## eif2b4, Translation initiation factor eIF2B subunit delta in Danio rerio [A0A8M2B7A1]

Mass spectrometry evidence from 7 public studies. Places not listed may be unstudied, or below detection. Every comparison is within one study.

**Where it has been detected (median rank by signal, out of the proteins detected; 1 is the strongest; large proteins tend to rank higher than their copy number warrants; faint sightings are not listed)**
- embryo — rank 1200 of 5700 (2 studies, 1200 to 1300)
- PAC2 cells — rank 2200 of 6400 (1 study)
- sperm — rank 2300 of 4700 (1 study)
- liver — rank 2600 of 5200 (1 study)
- larval trunk — rank 2900 of 5700 (1 study)
- ventricle — rank 3400 of 5000 (1 study)
- atrium — rank 3500 of 5300 (1 study)